Title: Chlamydomonas reinhardtii CHLRE_07g340450v5 PKHD1 Similar to Fibrocystin aka Cre07.g340450_4532.1 aka Cre07.g340450_4532.4

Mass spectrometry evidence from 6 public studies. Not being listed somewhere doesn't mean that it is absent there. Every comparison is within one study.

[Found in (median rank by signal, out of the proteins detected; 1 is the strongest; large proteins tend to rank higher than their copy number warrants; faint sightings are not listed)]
cultured cells; no. 2400 of 6200 (4 studies, 1200 to 3500)

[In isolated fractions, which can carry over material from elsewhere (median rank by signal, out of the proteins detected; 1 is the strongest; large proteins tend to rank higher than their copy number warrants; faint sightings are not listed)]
cultured cells, extracellular vesicles; no. 4 of 1400 (1 study)
cultured cells, cilia; no. 34 of 820 (1 study)

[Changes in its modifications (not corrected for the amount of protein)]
S4635 phosphorylation (CHLRE_07g340450v5): PetD ΔN vs wild type — Chlamydomonas reinhardtii cells — 2.5-fold lower (n=4)
S4689 phosphorylation (CHLRE_07g340450v5): PetD ΔN vs wild type — Chlamydomonas reinhardtii cells — 2.6-fold lower (n=4)
S4755 phosphorylation (CHLRE_07g340450v5): PetD ΔN vs wild type — Chlamydomonas reinhardtii cells — 2.4-fold lower (n=4)
S4847 phosphorylation (CHLRE_07g340450v5): PetD ΔN vs wild type — Chlamydomonas reinhardtii cells — 2.1-fold lower (n=4)
S4857 phosphorylation (CHLRE_07g340450v5): PetD ΔN vs wild type — Chlamydomonas reinhardtii cells — 1.9-fold lower (n=4)